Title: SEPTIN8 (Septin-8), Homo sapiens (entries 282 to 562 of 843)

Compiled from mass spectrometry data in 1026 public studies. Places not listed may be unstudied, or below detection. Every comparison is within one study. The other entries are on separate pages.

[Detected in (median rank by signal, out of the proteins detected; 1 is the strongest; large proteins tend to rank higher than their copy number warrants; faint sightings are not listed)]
  ES-2 cells; #1800 of 4800 (1 study)
  MCF7 and T47D cells; #2300 of 7400 (1 study)
  coronary artery smooth muscle cells; #1600 of 3600 (2 studies, 1400 to 1800)
  myocardium; #2100 of 6000 (1 study)
  urothelial cells (Homo sapiens with BK polyomavirus); #2300 of 7500 (1 study)
  renal proximal tubular epithelial cells (Homo sapiens with BK polyomavirus); #2300 of 7500 (1 study)
  colon organoids; #1900 of 4800 (2 studies, 1300 to 2400)
  limbal epithelial stem cells; #1700 of 4100 (1 study)
  HGEK-16 gingival keratinocytes (Homo sapiens with Aggregatibacter actinomycetemcomitans); #1500 of 3300 (1 study)
  HMEC-1 cells; #1600 of 3300 (1 study)
  renal proximal tubular epithelial cells; #2300 of 7500 (1 study)
  Hs 578T cells; #2000 of 5600 (2 studies, 910 to 3100)
  EBC-1 cells; #2300 of 7100 (1 study)
  HFF-1 cells; #2000 of 5400 (3 studies, 1700 to 2300)
  RPTEC/TERT1 cells; #1600 of 3300 (2 studies, 1500 to 1600)
  SK-N-SH cells (Homo sapiens with West Nile virus); #1500 of 3200 (1 study)
  DAOY cells; #2100 of 5900 (2 studies, 2000 to 2200)
  Merkel cell carcinoma xenograft tumor (Homo sapiens with Mus musculus); #2800 of 11000 (1 study)
  visceral adipose tissue; #1300 of 2400 (2 studies, 1100 to 1600)
  U2OS cells; #2000 of 5400 (17 studies, middle half 1800 to 2900)
  pancreatic duct-like organoids; #2000 of 5200 (2 studies, 1600 to 2300)
  A375R cells; #2100 of 5600 (1 study)
  CuFi-5 cells; #1700 of 3700 (1 study)
  HGEK-16 gingival keratinocytes (Homo sapiens with Aggregatibacter aphrophilus with Aggregatibacter actinomycetemcomitans); #1600 of 3300 (1 study)
  OVCAR-3 cells; #2600 of 8700 (2 studies, 1900 to 3200)
  HK-2 cells; #1900 of 4600 (2 studies, 1500 to 2300)
  A549 cells (Homo sapiens with Influenza B virus); #2000 of 5300 (1 study)
  sputum; #1200 of 1800 (1 study)
  left ventricle myocardium; #1400 of 2700 (1 study)
  H1299 cells; #2400 of 7300 (3 studies, 2300 to 2500)
  bladder cancer cell lines; #1900 of 4900 (1 study)
  ovarian carcinoma; #1800 of 4400 (1 study)
  Capan-2 cells; #1700 of 3700 (2 studies, 1600 to 1800)
  IGROV1 cells; #2000 of 5200 (1 study)
  HBLAK cells; #1400 of 2400 (1 study)
  LS180 cells; #2900 of 11000 (1 study)
  mammary xenograft tumor (Homo sapiens with Mus musculus); #2500 of 8100 (1 study)
  BLM cells; #2500 of 7700 (1 study)
  astrocytes (Homo sapiens with Human immunodeficiency virus 1 with Severe acute respiratory syndrome coronavirus 2); #2100 of 5600 (1 study)
  RKO cells; #2100 of 5600 (8 studies, middle half 1800 to 2600)
  NCI-H2030 cells; #2100 of 5600 (2 studies, 1500 to 2700)
  RC-K8 cells; #2500 of 7800 (1 study)
  SUM159PT cells; #2100 of 5600 (5 studies, 1800 to 3200)
  iPSC-derived cardioids; #1900 of 4600 (1 study)
  HGEK-16 gingival keratinocytes; #1600 of 3100 (1 study)
  kidney organoids; #1800 of 3800 (2 studies, 1300 to 2300)
  iPSC-derived myoblasts; #2100 of 5700 (1 study)
  astrocytes; #2100 of 5600 (1 study)
  meningioma; #1300 of 2100 (1 study)
  luminal progenitor cells; #2200 of 5800 (1 study)
  colorectal adenoma; #2100 of 5200 (2 studies, 1900 to 2200)
  iPSC-derived retinal pigment epithelium; #2500 of 7600 (1 study)
  colon goblet cells; #2400 of 6800 (1 study)
  SUIT-2 cells; #1400 of 2500 (1 study)
  urothelial tumoroids; #1800 of 3800 (1 study)
  A375 cells; #2200 of 5900 (10 studies, middle half 1900 to 3100)
  HEK293T cells; #2200 of 5800 (35 studies, middle half 1700 to 2800)
  HEK293 cells; #2200 of 6000 (46 studies, middle half 1600 to 2800)
  RT-112 cells; #1500 of 2600 (2 studies)
  LM3 cells; #2100 of 5300 (1 study)
  SW620 cells; #2400 of 6700 (4 studies, 2200 to 3200)
  pancreatic cancer cells; #2400 of 7000 (2 studies, 1600 to 3300)
  AC16 cells; #2300 of 6500 (2 studies, 2300 to 2400)
  oral squamous cell carcinoma; #2000 of 4600 (1 study)
  U-87 MG cells; #2600 of 7900 (2 studies, 2300 to 2900)
  neural progenitor cells; #2400 of 6500 (4 studies, 530 to 3100)
  AGS cells; #2100 of 5300 (3 studies, 2000 to 2300)
  dental pulp stem cells; #1900 of 4400 (1 study)
  kidney tubules; #2100 of 5000 (1 study)
  BT40 cells; #2000 of 4600 (1 study)
  NCI-H1650 cells; #1700 of 3300 (1 study)
  muscle-tendon tissue; #1600 of 3000 (1 study)
  SK-N-BE(2) cells; #2400 of 6800 (2 studies, 2200 to 2700)
  intestinal epithelial cell monolayers; #2200 of 5500 (1 study)
  dermal fibroblasts; #2200 of 5700 (8 studies, middle half 2000 to 2800)
  SW1463 cells; #2700 of 8600 (1 study)
  interventricular septum; #2200 of 5400 (1 study)
  liver spheroids; #2300 of 5900 (1 study)
  lymphoma cell lines; #2800 of 9100 (1 study)
  astrocytes (Homo sapiens with Severe acute respiratory syndrome coronavirus 2); #2200 of 5600 (1 study)
  aortic endothelial cells; #2300 of 6100 (2 studies, 2300 to 2400)
  H4 cells; #2100 of 5100 (1 study)
  mesenchymal stem cells; #1700 of 3300 (3 studies, 1600 to 2100)
  HPAF-II cells; #1500 of 2700 (3 studies, 1000 to 1800)
  craniopharyngioma; #1800 of 3600 (1 study)
  colon; #2000 of 4400 (7 studies, 420 to 2500)
  HGEK-16 gingival keratinocytes (Homo sapiens with Aggregatibacter aphrophilus); #1700 of 3300 (1 study)
  urothelial tumor cells; #1800 of 3700 (1 study)
  HMy2.C1R cells; #2600 of 7700 (1 study)
  DLD-1 cells; #2000 of 4600 (7 studies, 1500 to 4100)
  bone marrow mesenchymal stromal cells; #2100 of 4800 (2 studies, 1700 to 2500)
  A549 cells; #2400 of 6500 (24 studies, middle half 1900 to 2800)
  skin fibroblasts; #1900 of 4100 (9 studies, middle half 1600 to 2500)
  stem cell-derived islets; #2100 of 4700 (1 study)
  PL45 cells; #1500 of 2500 (1 study)
  teratoma; #1800 of 3400 (1 study)
  pleura; #2300 of 5500 (1 study)
  PC-3 cells; #2300 of 5800 (10 studies, middle half 2200 to 2600)
  iPSC-derived astrocytes; #2500 of 6800 (4 studies, 1900 to 3700)
  entorhinal cortex; #2100 of 4800 (1 study)
  skull; #2200 of 5100 (1 study)
  SCC13 cells; #2000 of 4400 (1 study)
  2-cell embryo; #2400 of 6100 (1 study)
  SK-MEL-2 cells; #2500 of 6600 (1 study)
  brown adipocytes; #1700 of 3100 (1 study)
  MEG-01 cells; #2600 of 7300 (2 studies, 2500 to 2700)
  double-positive cells; #2300 of 5800 (1 study)
  left ventricle; #2200 of 5000 (5 studies, 1100 to 2400)
  colon mucosa; #1900 of 3700 (4 studies, 1500 to 2200)
  A549-ACE2 cells (Homo sapiens with Severe acute respiratory syndrome coronavirus 2); #2300 of 5700 (3 studies, 1500 to 2500)
  skeletal muscle myotubes; #1800 of 3400 (2 studies, 1600 to 2100)
  esophageal epithelium; #1500 of 2500 (1 study)
  Expi293F cells; #1800 of 3400 (1 study)
  subcutaneous adipose tissue; #2100 of 4800 (2 studies, 2100 to 2200)
  H1975 cells; #1700 of 3000 (1 study)
  KM12C cells; #2600 of 6800 (1 study)
  BT-474 cells; #2400 of 6100 (3 studies, 640 to 2600)
  A431/CCKBR cells; #1800 of 3500 (1 study)
  granulosa cells; #2400 of 5700 (1 study)
  OKF6/TERT1 cells; #2000 of 4100 (1 study)
  BeWo b30 cells; #2000 of 4000 (1 study)
  tumor pericytes; #2300 of 5600 (1 study)
  BxPC-3 cells; #1800 of 3300 (3 studies, 1500 to 1900)
  HepaRG cells; #1600 of 2400 (1 study)
  H460 cells; #2600 of 6500 (1 study)
  iPSC-derived neural cells; #2900 of 8300 (1 study)
  WI-38 cells; #1600 of 2500 (1 study)
  HPNE cells; #2200 of 4900 (1 study)
  bone marrow mesenchymal stem cells; #1700 of 2900 (2 studies, 1100 to 2300)
  LPS141 cells; #2600 of 6600 (1 study)
  neural stem cell spheroids; #1600 of 2600 (1 study)
  T cells; #2100 of 4200 (2 studies, 1500 to 2600)
  AC16 cells (Homo sapiens with Severe acute respiratory syndrome coronavirus 2); #2100 of 4400 (1 study)
  KM12SM cells; #2600 of 6700 (1 study)
  H9 embryonic stem cells; #2200 of 4600 (1 study)
  SW480 cells; #2700 of 6900 (7 studies, 2100 to 3600)
  germinal vesicle oocytes; #2500 of 6000 (1 study)
  OVCAR-8 cells; #2500 of 6300 (2 studies, 1200 to 3900)
  lung tumor; #2200 of 4700 (5 studies, 1400 to 2400)
  umbilical vein endothelial cells; #2500 of 5900 (3 studies, 600 to 3000)
  SK-MEL-147 cells; #2900 of 8000 (1 study)
  ML-2 cells; #2400 of 5800 (1 study)
  T-REx-293 cells; #2700 of 7100 (2 studies)
  THP-1 macrophages; #2400 of 5500 (5 studies, 2200 to 3200)
  cardiac microtissue; #1900 of 3300 (1 study)
  dermal lymphatic endothelial cells; #2200 of 4600 (1 study)
  trophectoderm stem cells; #1800 of 3000 (1 study)
  trophoblast stem cells; #2300 of 5200 (2 studies, 2000 to 2700)
  kidney; #2000 of 3800 (4 studies, 1900 to 2200)
  HepG2 cells; #2800 of 7200 (15 studies, middle half 2200 to 3200)
  ACH-3P cells; #1700 of 2600 (1 study)
  HT-1080 cells; #2200 of 4600 (4 studies, 1600 to 3300)
  A549-ACE2 cells (Homo sapiens with Severe acute respiratory syndrome-related coronavirus); #2500 of 5700 (1 study)
  OV231 cells; #2800 of 7200 (1 study)
  cardiac fibroblasts; #1900 of 3200 (2 studies, 1700 to 2000)
  WM-266-4 cells; #1600 of 2500 (1 study)
  CFPAC-1 cells; #1600 of 2300 (1 study)
  SW1710 cells; #1700 of 2500 (1 study)
  dermal microvascular endothelial cells; #2700 of 6700 (2 studies, 2600 to 2800)
  cortical organoids; #2300 of 4900 (4 studies, 1700 to 2700)
  spleen; #1900 of 3200 (1 study)
  right ventricle myocardium; #1700 of 2600 (1 study)
  internal thoracic artery endothelial cells; #1800 of 3000 (1 study)
  MFM223 and MDA-MB-231 cells; #2800 of 6900 (1 study)
  endothelial cells; #2200 of 4300 (1 study)
  NCI-H1975 cells; #2500 of 5500 (2 studies, 1600 to 3300)
  brain microvascular endothelial cells; #2400 of 5300 (3 studies, 1400 to 2500)
  HPAC cells; #1600 of 2400 (1 study)
  Tig120 fibroblasts; #2000 of 3500 (1 study)
  heart left ventricle; #2800 of 6800 (2 studies, 2400 to 3200)
  pancreatic neuroendocrine neoplasm; #2800 of 7000 (1 study)
  heart; #2200 of 4400 (3 studies, 800 to 2700)
  A549-ACE2 cells; #2500 of 5700 (3 studies, 1600 to 2700)
  SK-N-BE(2)-C cells; #2300 of 4700 (1 study)
  iPSC-derived midbrain dopaminergic neurons; #2800 of 6800 (2 studies, 2400 to 3200)
  THP-1 cells; #2500 of 5600 (10 studies, middle half 2000 to 3100)
  HMC3 cells; #3000 of 8100 (2 studies, 2600 to 3500)
  right atrial appendage; #2100 of 3900 (1 study)
  ileum; #2000 of 3500 (1 study)
  HFF-1 cells (Homo sapiens with Monkeypox virus); #1900 of 3000 (1 study)
  HPDE cells; #1700 of 2500 (1 study)
  intestine; #1700 of 2600 (1 study)
  induced pluripotent stem cells; #3000 of 7800 (11 studies, middle half 2700 to 3800)
  colon submucosa/wall; #1900 of 3000 (1 study)
  SK-HEP-1 cells; #2100 of 3600 (1 study)
  neurons; #2600 of 5800 (1 study)
  myoblasts; #2000 of 3400 (1 study)
  nasal epithelium ALI culture (Homo sapiens with Severe acute respiratory syndrome coronavirus 2); #2300 of 4300 (1 study)
  tear fluid; #1900 of 3200 (2 studies, 1900 to 2000)
  skeletal muscle; #2200 of 3900 (4 studies, 1200 to 2800)
  HFF-1 cells (Homo sapiens with Human betaherpesvirus 5); #2500 of 5100 (1 study)
  Flp-In 293 cells; #3000 of 7700 (1 study)
  microglia; #2900 of 7200 (1 study)
  foreskin fibroblasts; #2400 of 4900 (2 studies, 1600 to 3200)
  MDA-MB-468 cells; #2700 of 6200 (4 studies, 2200 to 3600)
  451Lu cells; #2200 of 4000 (1 study)
  mesangial cells; #2900 of 6800 (1 study)
  EA.hy926 cells; #3100 of 7900 (2 studies)
  OCI-AML3 cells; #2300 of 4300 (3 studies, 1300 to 2500)
  MKL-1 cells (Homo sapiens with Merkel cell polyomavirus); #2200 of 3900 (1 study)
  Caco-2 cells; #2500 of 5200 (5 studies, 1200 to 3400)
  293T cells (Homo sapiens with Severe acute respiratory syndrome coronavirus 2); #3000 of 7600 (1 study)
  293T cells; #2600 of 5400 (2 studies, 2100 to 3000)
  iPSC-derived macrophages; #3000 of 7200 (2 studies, 2500 to 3500)
  nasal epithelium ALI culture; #2300 of 4300 (1 study)
  HCT116 cells; #2700 of 5700 (23 studies, middle half 2100 to 3300)
  sperm; #2500 of 5000 (3 studies, 2500 to 2900)
  H4 neuroglioma cells; #2100 of 3500 (1 study)
  NLF cells; #2200 of 3600 (1 study)
  myotubes; #2100 of 3500 (2 studies, 1400 to 2900)
  Huh1 cells; #2800 of 5900 (2 studies, 2000 to 3600)
  KGN cells; #2300 of 4100 (3 studies, 1700 to 2400)
  DU145 cells; #2800 of 6200 (2 studies, 2700 to 3000)
  Caco-2 cells (Homo sapiens with Severe acute respiratory syndrome coronavirus 2); #2600 of 5100 (4 studies, 2100 to 3400)
  PANC-1 cells; #3100 of 7200 (4 studies, 2900 to 3200)
  PEO1 cells; #2900 of 6300 (1 study)
  stem cell-derived cerebral organoids; #2700 of 5600 (1 study)
  HepAD38 cells; #2400 of 4400 (1 study)
  cultured adipocytes; #2800 of 6000 (1 study)
  SNU-C5 cells (Homo sapiens with Escherichia coli); #3500 of 9100 (1 study)
  liver; #2600 of 4800 (16 studies, middle half 2300 to 3100)
  ECRF24 cells; #2100 of 3300 (1 study)
  cultured cancer cells; #3400 of 8300 (1 study)
  kidney tubulointerstitium; #3100 of 6800 (1 study)
  PL-21 cells; #2800 of 5700 (1 study)
  vertebra bone marrow; #2800 of 5400 (1 study)
  MNT-1 cells; #2800 of 5800 (2 studies, 1400 to 4300)
  LS174T cells; #2600 of 4700 (2 studies, 2000 to 3100)
  MRC-5 cells; #2600 of 4700 (2 studies, 2000 to 3200)
  pelvis; #2800 of 5400 (1 study)
  H226 cells; #2100 of 3100 (1 study)
  THP-1 cells (Homo sapiens with Semliki Forest virus); #2600 of 4900 (1 study)
  A549 cells (Homo sapiens with Influenza A virus); #3200 of 7100 (4 studies, 1600 to 4000)
  testis; #2300 of 3900 (2 studies, 1200 to 3500)
  NCI-H1568 cells; #3200 of 7200 (1 study)
  vertebra; #2900 of 5700 (1 study)
  LNCaP cells; #3100 of 6600 (3 studies, 2900 to 3700)
  OE33 cells; #2800 of 5500 (1 study)
  HFFF2 cells; #3100 of 6700 (1 study)
  OMM2.3 cells; #2200 of 3300 (1 study)
  induced neurons; #3300 of 7600 (3 studies, 1900 to 4200)
  ovarian clear cell carcinoma cells; #3000 of 6100 (1 study)
  UM-UC-3 cells; #2700 of 5200 (1 study)
  143B cells; #2600 of 4500 (1 study)
  myoblasts (Homo sapiens with Zika virus); #2200 of 3300 (1 study)
  tumor; #3000 of 6200 (1 study)
  Hep3B2.1-7 cells; #3100 of 6600 (1 study)
  lung adenocarcinoma cells; #3200 of 7100 (2 studies, 3200 to 3300)
  SNU-423 cells; #3100 of 6600 (1 study)
  rectal cancer; #2400 of 4000 (1 study)
  OCI-AML2 cells; #2800 of 5200 (2 studies, 2300 to 3300)
  CD8+ CAR-T cells; #3100 of 6400 (1 study)
  embryoid bodies; #3300 of 7200 (1 study)
  Huh7 cells (Homo sapiens with Severe acute respiratory syndrome coronavirus 2); #3000 of 5900 (2 studies, 1800 to 4100)
  MDA-MB-231 cells; #2900 of 5700 (21 studies, middle half 2200 to 3300)
  SNU-C5 cells; #3500 of 8000 (1 study)
  SK-MEL-28 cells; #4000 of 11000 (1 study)
  TT cells; #3500 of 8100 (1 study)
  Jurkat cells; #3400 of 7500 (9 studies, middle half 2800 to 3900)
  Ewing sarcoma cells; #3400 of 7300 (1 study)
  MOLT-4 cells; #3100 of 6100 (1 study)
  K029A cells; #3200 of 6600 (1 study)
  brain organoids (Homo sapiens with Oropouche virus); #2900 of 5200 (1 study)
  iPSC-derived astrocytes (Homo sapiens with JC polyomavirus); #3500 of 7600 (1 study)
  cerebral organoids; #3400 of 7200 (4 studies, 2500 to 4000)
  colorectal cancer organoids; #3200 of 6300 (2 studies, 2800 to 3500)
  intestinal organoid monolayers (Homo sapiens with microbial community); #3200 of 6300 (1 study)
  pancreatic stellate cells; #2600 of 4200 (1 study)
  LNCaP AI cells; #3300 of 6700 (1 study)
  MelJuSo cells; #2900 of 5000 (2 studies, 2400 to 3300)
  MEL202 R625G-DEG cells; #3600 of 7900 (1 study)
  gastric cancer cell lines; #3500 of 7500 (1 study)
  NT2-D1 cells; #2900 of 5000 (1 study)
  HCCLM3 cells; #3100 of 5800 (1 study)
  MIA PaCa-2 cells; #3200 of 6100 (8 studies, middle half 2600 to 3400)
  Huh7 xenograft tumor (Homo sapiens with Mus musculus); #2700 of 4400 (1 study)
  PSN1 cells; #3800 of 8900 (1 study)
  hematopoietic stem cells; #2400 of 3500 (1 study)
  A2780 cells; #2900 of 4900 (1 study)
  SKM-1 cells; #3200 of 6000 (1 study)
  pluripotent stem cells; #3100 of 5600 (1 study)